Plcb2 (1-phosphatidylinositol 4,5-bisphosphate phosphodiesterase beta-2), Rattus norvegicus

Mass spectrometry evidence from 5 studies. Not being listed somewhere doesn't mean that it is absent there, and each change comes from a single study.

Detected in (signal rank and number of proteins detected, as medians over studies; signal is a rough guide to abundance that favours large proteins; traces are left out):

NR8383 macrophages  no. 730 of 1300 (1 study)
NR8383 cells  no. 1600 of 3700 (2 studies, 920 to 2300)

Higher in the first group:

hippocampus of 8.5-month-old male rats; NHE6 knockout vs wild type: 1.5x (n=7)
lung tissue of rats; 3 h after oleic acid vs before treatment: 1.8x (n=3)
lung tissue of rats; 6 h after oleic acid vs before treatment: 1.8x (n=3)